Title: Pleurotus ostreatus PLEOSDRAFT_1088261 – Ribosomal protein L19

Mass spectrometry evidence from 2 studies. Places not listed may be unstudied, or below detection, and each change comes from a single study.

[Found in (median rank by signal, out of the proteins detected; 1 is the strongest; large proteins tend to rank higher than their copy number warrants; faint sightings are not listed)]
cultured cells — #140 of 3500 (2 studies, 130 to 150)

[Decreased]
Pleurotus ostreatus mycelium grown in submerged culture | xylose only vs glucose only as carbon source | 1.8× (n=2)
Pleurotus ostreatus mycelium grown in submerged culture | 70% glucose/30% xylose vs glucose only as carbon source | 1.5× (n=2)
Pleurotus ostreatus mycelium grown in submerged culture | 30% glucose/70% xylose vs glucose only as carbon source | 2× (n=2)